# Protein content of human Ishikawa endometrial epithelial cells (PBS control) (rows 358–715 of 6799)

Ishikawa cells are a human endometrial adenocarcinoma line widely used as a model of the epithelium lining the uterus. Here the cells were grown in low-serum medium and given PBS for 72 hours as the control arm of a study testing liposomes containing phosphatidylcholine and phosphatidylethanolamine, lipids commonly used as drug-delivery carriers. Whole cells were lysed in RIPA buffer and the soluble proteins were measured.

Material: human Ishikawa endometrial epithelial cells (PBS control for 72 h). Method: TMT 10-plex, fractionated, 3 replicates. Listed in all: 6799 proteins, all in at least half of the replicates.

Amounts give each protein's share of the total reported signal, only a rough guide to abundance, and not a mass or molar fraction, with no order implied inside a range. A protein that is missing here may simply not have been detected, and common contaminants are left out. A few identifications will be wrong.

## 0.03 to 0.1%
Gene	Name
AACS	Acetoacetyl-CoA synthetase
ABCE1	ATP-binding cassette sub-family E member 1
ACACA	Acetyl-CoA carboxylase 1
ACADM	Medium-chain specific acyl-CoA dehydrogenase, mitochondrial
ACIN1	Apoptotic chromatin condensation inducer in the nucleus
ACO1	Cytoplasmic aconitate hydratase
ACTR1A	Alpha-centractin
ACTR3	Actin-related protein 3
ADH5	Alcohol dehydrogenase class-3
AFG3L2	Mitochondrial inner membrane m-AAA protease component AFG3L2
AHCYL1	S-adenosylhomocysteine hydrolase-like protein 1
AIFM1	Apoptosis-inducing factor 1, mitochondrial
AKR1A1	Aldo-keto reductase family 1 member A1
AKR7A2	Aflatoxin B1 aldehyde reductase member 2
ALDH1L2	Mitochondrial 10-formyltetrahydrofolate dehydrogenase
ALDH9A1	4-trimethylaminobutyraldehyde dehydrogenase
ANXA3	Annexin A3
ANXA7	Annexin A7
AP2A1	AP-2 complex subunit alpha-1
AP2B1	AP-2 complex subunit beta
AP2M1	AP-2 complex subunit mu
APEX1	DNA repair nuclease/redox regulator APEX1
API5	Apoptosis inhibitor 5
APMAP	Adipocyte plasma membrane-associated protein
ARCN1	Coatomer subunit delta
ARPC2	Actin-related protein 2/3 complex subunit 2
ATIC	Bifunctional purine biosynthesis protein ATIC
ATP1B1	Sodium/potassium-transporting ATPase subunit beta-1
ATP2B1	Plasma membrane calcium-transporting ATPase 1
ATP5PO	ATP synthase peripheral stalk subunit OSCP, mitochondrial
ATP6V1A	V-type proton ATPase catalytic subunit A
ATXN2L	Ataxin-2-like protein
BAIAP2	BAR/IMD domain-containing adapter protein 2
BZW1	eIF5-mimic protein 2
CALD1	Caldesmon
CALU	Calumenin
CAPRIN1	Caprin-1
CARS1	Cysteine--tRNA ligase, cytoplasmic
CBX5	Chromobox protein homolog 5
CCAR2	Cell cycle and apoptosis regulator protein 2
CD2AP	CD2-associated protein
CD9	CD9 antigen
CHCHD3	MICOS complex subunit MIC19
CHMP4B	Charged multivesicular body protein 4b
CHORDC1	Cysteine and histidine-rich domain-containing protein 1
CLIC1	Chloride intracellular channel protein 1
CNOT1	CCR4-NOT transcription complex subunit 1
CNP	2',3'-cyclic-nucleotide 3'-phosphodiesterase
COL6A1	Collagen alpha-1(VI) chain
COPB1	Coatomer subunit beta
COPB2	Coatomer subunit beta'
COPG1	Coatomer subunit gamma-1
COX4I1	Cytochrome c oxidase subunit 4 isoform 1, mitochondrial
COX6C	Cytochrome c oxidase subunit 6C
CPNE3	Copine-3
CRIP2	Cysteine-rich protein 2
CSDE1	Cold shock domain-containing protein E1
CSE1L	Exportin-2
CTBP1	C-terminal-binding protein 1
CTNNB1	Catenin beta-1
CTNND1	Catenin delta-1
CTSD	Cathepsin D
CUL1	Cullin-1
CYB5R3	NADH-cytochrome b5 reductase 3
DBN1	Drebrin
DCTN1	Dynactin subunit 1
DDOST	Dolichyl-diphosphooligosaccharide--protein glycosyltransferase 48 kDa subunit
DDX1	ATP-dependent RNA helicase DDX1
DDX17	Probable ATP-dependent RNA helicase DDX17
DDX3X	ATP-dependent RNA helicase DDX3X
DIAPH1	Protein diaphanous homolog 1
DLG1	Disks large homolog 1
DNAJA1	DnaJ homolog subfamily A member 1
DNAJB1	DnaJ homolog subfamily B member 1
DNAJB11	DnaJ homolog subfamily B member 11
DNAJC8	DnaJ homolog subfamily C member 8
DNM1L	Dynamin-1-like protein
DNM2	Dynamin-2
DPYSL2	Dihydropyrimidinase-related protein 2
DYNC1LI2	Cytoplasmic dynein 1 light intermediate chain 2
ECH1	Delta(3,5)-Delta(2,4)-dienoyl-CoA isomerase, mitochondrial
ECI2	Enoyl-CoA delta isomerase 2
EDF1	Endothelial differentiation-related factor 1
EEF1B2	Elongation factor 1-beta
EFHD2	EF-hand domain-containing protein D2
EFTUD2	116 kDa U5 small nuclear ribonucleoprotein component
EIF1AX	Eukaryotic translation initiation factor 1A, X-chromosomal
EIF2A	Eukaryotic translation initiation factor 2A
EIF2S1	Eukaryotic translation initiation factor 2 subunit 1
EIF2S2	Eukaryotic translation initiation factor 2 subunit 2
EIF3B	Eukaryotic translation initiation factor 3 subunit B
EIF3J	Eukaryotic translation initiation factor 3 subunit J
EIF3L	Eukaryotic translation initiation factor 3 subunit L
EIF4A3	Eukaryotic initiation factor 4A-III
EIF4G2	Eukaryotic translation initiation factor 4 gamma 2
EIF4H	Eukaryotic translation initiation factor 4H
EIF5	Eukaryotic translation initiation factor 5
EIF5A	Eukaryotic translation initiation factor 5A-1
EIF5B	Eukaryotic translation initiation factor 5B
ERLIN2	Erlin-2
ERP29	Endoplasmic reticulum resident protein 29
ETFA	Electron transfer flavoprotein subunit alpha, mitochondrial
ETFB	Electron transfer flavoprotein subunit beta
FAM120A	Constitutive coactivator of PPAR-gamma-like protein 1
FAM50A	Protein FAM50A
FAM98B	Protein FAM98B
FARSB	Phenylalanine--tRNA ligase beta subunit
FAT2	Protocadherin Fat 2
FDPS	Farnesyl pyrophosphate synthase
FEN1	Flap endonuclease 1
FUS	RNA-binding protein FUS
G3BP1	Ras GTPase-activating protein-binding protein 1
GFM1	Elongation factor G, mitochondrial
GJA1	Gap junction alpha-1 protein
GLOD4	Glyoxalase domain-containing protein 4
GNAI3	Guanine nucleotide-binding protein G(i) subunit alpha-3
GOLGA3	Golgin subfamily A member 3
GPD2	Glycerol-3-phosphate dehydrogenase, mitochondrial
GSN	Gelsolin
GSPT1	Eukaryotic peptide chain release factor GTP-binding subunit ERF3A
GSS	Glutathione synthetase
GSTO1	Glutathione S-transferase omega-1
H2AX	Histone H2AX
HARS1	Histidine--tRNA ligase, cytoplasmic
HDAC1	Histone deacetylase 1
HDGF	Hepatoma-derived growth factor
HDGFL2	Hepatoma-derived growth factor-related protein 2
HMGCS1	Hydroxymethylglutaryl-CoA synthase, cytoplasmic
HNRNPA0	Heterogeneous nuclear ribonucleoprotein A0
HNRNPAB	Heterogeneous nuclear ribonucleoprotein A/B
HNRNPF	Heterogeneous nuclear ribonucleoprotein F
HNRNPL	Heterogeneous nuclear ribonucleoprotein L
HNRNPR	Heterogeneous nuclear ribonucleoprotein R
HSDL2	Hydroxysteroid dehydrogenase-like protein 2
HSPB1	Heat shock protein beta-1
HSPE1	10 kDa heat shock protein, mitochondrial
IARS2	Isoleucine--tRNA ligase, mitochondrial
IDE	Insulin-degrading enzyme
IGF2R	Cation-independent mannose-6-phosphate receptor
ILF2	Interleukin enhancer-binding factor 2
IMPDH2	Inosine-5'-monophosphate dehydrogenase 2
ITGA6	Integrin alpha-6
ITGB4	Integrin beta-4
IVD	Isovaleryl-CoA dehydrogenase, mitochondrial
KARS1	Lysine--tRNA ligase
KHSRP	Far upstream element-binding protein 2
KIF11	Kinesin-like protein KIF11
KIF4A	Chromosome-associated kinesin KIF4A
KPNA2	Importin subunit alpha-1
LAP3	Cytosol aminopeptidase
LARP1	La-related protein 1
LARS1	Leucine--tRNA ligase, cytoplasmic
LMAN1	Protein ERGIC-53
LRBA	Lipopolysaccharide-responsive and beige-like anchor protein
LRRC47	Leucine-rich repeat-containing protein 47
LTA4H	Leukotriene A-4 hydrolase
LUC7L2	Putative RNA-binding protein Luc7-like 2
LUC7L3	Luc7-like protein 3
M6PR	Cation-dependent mannose-6-phosphate receptor
MAGED2	Melanoma-associated antigen D2
MANF	Mesencephalic astrocyte-derived neurotrophic factor
MARCKS	Myristoylated alanine-rich C-kinase substrate
MARS1	Methionine--tRNA ligase, cytoplasmic
MAT2A	S-adenosylmethionine synthase isoform type-2
MESD	LRP chaperone MESD
MSH2	DNA mismatch repair protein Msh2
MSH6	DNA mismatch repair protein Msh6
MYO1B	Unconventional myosin-Ib
MYO6	Unconventional myosin-VI
MYOF	Myoferlin
NAA15	N-alpha-acetyltransferase 15, NatA auxiliary subunit
NCKAP1	Nck-associated protein 1
NDUFS1	NADH-ubiquinone oxidoreductase 75 kDa subunit, mitochondrial
NHERF1	Na(+)/H(+) exchange regulatory cofactor NHE-RF1
NOMO3	BOS complex subunit NOMO3
NOP2	28S rRNA (cytosine(4447)-C(5))-methyltransferase
NQO1	NAD(P)H dehydrogenase [quinone] 1
NSF	Vesicle-fusing ATPase
NSUN2	RNA cytosine C(5)-methyltransferase NSUN2
NUDT21	Cleavage and polyadenylation specificity factor subunit 5
NUP210	Nuclear pore membrane glycoprotein 210
NUP93	Nuclear pore complex protein Nup93
OAT	Ornithine aminotransferase, mitochondrial
OGDH	2-oxoglutarate dehydrogenase complex component E1
OPA1	Dynamin-like GTPase OPA1, mitochondrial
OXCT1	Succinyl-CoA:3-ketoacid coenzyme A transferase 1, mitochondrial
PACSIN2	Protein kinase C and casein kinase substrate in neurons protein 2
PAFAH1B1	Platelet-activating factor acetylhydrolase IB subunit beta
PAK2	Serine/threonine-protein kinase PAK 2
PAPSS1	Bifunctional 3'-phosphoadenosine 5'-phosphosulfate synthase 1
PARK7	Parkinson disease protein 7
PC	Pyruvate carboxylase, mitochondrial
PCNP	PEST proteolytic signal-containing nuclear protein
PCYT1A	Choline-phosphate cytidylyltransferase A
PDAP1	28 kDa heat- and acid-stable phosphoprotein
PDHA1	Pyruvate dehydrogenase E1 component subunit alpha, somatic form, mitochondrial
PDS5A	Sister chromatid cohesion protein PDS5 homolog A
PFKP	ATP-dependent 6-phosphofructokinase, platelet type
PGM1	Phosphoglucomutase-1
PHB1	Prohibitin 1
PIP4K2C	Phosphatidylinositol 5-phosphate 4-kinase type-2 gamma
PITRM1	Presequence protease, mitochondrial
PLXNB2	Plexin-B2
PNN	Pinin
POLDIP3	Polymerase delta-interacting protein 3
POR	NADPH--cytochrome P450 reductase
PPA1	Inorganic pyrophosphatase
PPIF	Peptidyl-prolyl cis-trans isomerase F, mitochondrial
PPIG	Peptidyl-prolyl cis-trans isomerase G
PPP1R12A	Protein phosphatase 1 regulatory subunit 12A
PRKAR1A	cAMP-dependent protein kinase type I-alpha regulatory subunit
PRPF6	Pre-mRNA-processing factor 6
PRPS2	Ribose-phosphate pyrophosphokinase 2
PRRC2C	Protein PRRC2C
PSMA1	Proteasome subunit alpha type-1
PSMA4	Proteasome subunit alpha type-4
PSMA6	Proteasome subunit alpha type-6
PSMA7	Proteasome subunit alpha type-7
PSMC2	26S proteasome regulatory subunit 7
PSMC6	26S proteasome regulatory subunit 10B
PSMD11	26S proteasome non-ATPase regulatory subunit 11
PSMD3	26S proteasome non-ATPase regulatory subunit 3
PSME3	Proteasome activator complex subunit 3
PTGES3	Prostaglandin E synthase 3
PTK7	Inactive tyrosine-protein kinase 7
PUF60	Poly(U)-binding-splicing factor PUF60
PYCR2	Pyrroline-5-carboxylate reductase 2
PYGB	Glycogen phosphorylase, brain form
QNG1	Queuosine 5'-phosphate N-glycosylase/hydrolase
RAB21	Ras-related protein Rab-21
RAB6A	Ras-related protein Rab-6A
RACK1	Small ribosomal subunit protein RACK1
RAD50	DNA repair protein RAD50
RALY	RNA-binding protein Raly
RANGAP1	Ran GTPase-activating protein 1
RAP1B	Ras-related protein Rap-1b
RBBP7	Histone-binding protein RBBP7
RBM14	RNA-binding protein 14
RBM25	RNA-binding protein 25
RCN1	Reticulocalbin-1
RDH11	Retinol dehydrogenase 11
RECQL	ATP-dependent DNA helicase Q1
REEP5	Receptor expression-enhancing protein 5
RFC1	Replication factor C subunit 1
RHOA	Transforming protein RhoA
RNH1	Ribonuclease inhibitor
RO60	RNA-binding protein RO60
ROCK2	Rho-associated protein kinase 2
RPA1	Replication protein A 70 kDa DNA-binding subunit
RPL10	Large ribosomal subunit protein uL16
RPL15	Large ribosomal subunit protein eL15
RPL18	Large ribosomal subunit protein eL18
RPL18A	Large ribosomal subunit protein eL20
RPL19	Large ribosomal subunit protein eL19
RPL23	Large ribosomal subunit protein uL14
RPL27A	Large ribosomal subunit protein uL15
RPL30	Large ribosomal subunit protein eL30
RPL34	Large ribosomal subunit protein eL34
RPL35	Large ribosomal subunit protein uL29
RPL36A	Large ribosomal subunit protein eL42
RPL37	Large ribosomal subunit protein eL37
RPL37A	Large ribosomal subunit protein eL43
RPL9	Large ribosomal subunit protein uL6
RPS10	Small ribosomal subunit protein eS10
RPS17	Small ribosomal subunit protein eS17
RPS20	Small ribosomal subunit protein uS10
RPS27A	Ubiquitin-ribosomal protein eS31 fusion protein
RTCB	RNA-splicing ligase RtcB homolog
RTF1	RNA polymerase-associated protein RTF1 homolog
RUVBL1	RuvB-like 1
RUVBL2	RuvB-like 2
SAFB	Scaffold attachment factor B1
SAP18	Histone deacetylase complex subunit SAP18
SARNP	SAP domain-containing ribonucleoprotein
SARS1	Serine--tRNA ligase, cytoplasmic
SDHA	Succinate dehydrogenase [ubiquinone] flavoprotein subunit, mitochondrial
SDHB	Succinate dehydrogenase [ubiquinone] iron-sulfur subunit, mitochondrial
SEPTIN7	Septin-7
SEPTIN9	Septin-9
SF3A1	Splicing factor 3A subunit 1
SF3A3	Splicing factor 3A subunit 3
SHTN1	Shootin-1
SLC25A24	Mitochondrial adenyl nucleotide antiporter SLC25A24
SLK	STE20-like serine/threonine-protein kinase
SMARCA4	SWI/SNF-related matrix-associated actin-dependent regulator of chromatin subfamily A member 4
SMCHD1	Structural maintenance of chromosomes flexible hinge domain-containing protein 1
SNRPA	U1 small nuclear ribonucleoprotein A
SNRPD2	Small nuclear ribonucleoprotein Sm D2
SNW1	SNW domain-containing protein 1
SNX2	Sorting nexin-2
SNX6	Sorting nexin-6
SORD	Sorbitol dehydrogenase
SPCS2	Signal peptidase complex subunit 2
SPTBN2	Spectrin beta chain, non-erythrocytic 2
SRP68	Signal recognition particle subunit SRP68
SRP72	Signal recognition particle subunit SRP72
SRRT	Serrate RNA effector molecule homolog
SRSF1	Serine/arginine-rich splicing factor 1
SRSF2	Serine/arginine-rich splicing factor 2
SRSF3	Serine/arginine-rich splicing factor 3
SRSF4	Serine/arginine-rich splicing factor 4
SRSF6	Serine/arginine-rich splicing factor 6
SRSF7	Serine/arginine-rich splicing factor 7
SSR3	Translocon-associated protein subunit gamma
ST13	Hsc70-interacting protein
STAT1	Signal transducer and activator of transcription 1-alpha/beta
STRAP	Serine-threonine kinase receptor-associated protein
SUB1	Activated RNA polymerase II transcriptional coactivator p15
SUCLA2	Succinate--CoA ligase [ADP-forming] subunit beta, mitochondrial
SUCLG2	Succinate--CoA ligase [GDP-forming] subunit beta, mitochondrial
TCEA1	Transcription elongation factor A protein 1
TCOF1	Treacle protein
TECR	Very-long-chain enoyl-CoA reductase
TFAM	Transcription factor A, mitochondrial
THBS1	Thrombospondin-1
THOP1	Thimet oligopeptidase
TJP1	Tight junction protein 1
TJP2	Tight junction protein 2
TMA7	Translation machinery-associated protein 7
TMED10	Transmembrane emp24 domain-containing protein 10
TMED2	Transmembrane emp24 domain-containing protein 2
TMED9	Transmembrane emp24 domain-containing protein 9
TNPO1	Transportin-1
TOMM70	Mitochondrial import receptor subunit TOM70
TOP2B	DNA topoisomerase 2-beta
TPM1	Tropomyosin alpha-1 chain
TPM3	Tropomyosin alpha-3 chain
TPP2	Tripeptidyl-peptidase 2
TRA2B	Transformer-2 protein homolog beta
TRAM1	Translocating chain-associated membrane protein 1
TRAP1	Heat shock protein 75 kDa, mitochondrial
TRIM25	E3 ubiquitin/ISG15 ligase TRIM25
TUBB2B	Tubulin beta-2B chain
TXLNA	Alpha-taxilin
TXNDC5	Thioredoxin domain-containing protein 5
U2AF2	Splicing factor U2AF 65 kDa subunit
U2SURP	U2 snRNP-associated SURP motif-containing protein
UBA2	SUMO-activating enzyme subunit 2
UBA6	Ubiquitin-like modifier-activating enzyme 6
UBAP2L	Ubiquitin-associated protein 2-like
UBE2M	NEDD8-conjugating enzyme Ubc12
UGGT1	UDP-glucose:glycoprotein glucosyltransferase 1
UGP2	UTP--glucose-1-phosphate uridylyltransferase
UNC45A	Protein unc-45 homolog A
UPF1	Regulator of nonsense transcripts 1
USO1	General vesicular transport factor p115
USP14	Ubiquitin carboxyl-terminal hydrolase 14
USP7	Ubiquitin carboxyl-terminal hydrolase 7
UTRN	Utrophin
VAPA	Vesicle-associated membrane protein-associated protein A
VDAC3	Non-selective voltage-gated ion channel VDAC3
VIM	Vimentin
WARS1	Tryptophan--tRNA ligase, cytoplasmic
XPO1	Exportin-1
XRN2	5'-3' exoribonuclease 2
YLPM1	YLP motif-containing protein 1
YWHAH	14-3-3 protein eta
ZNF638	Zinc finger protein 638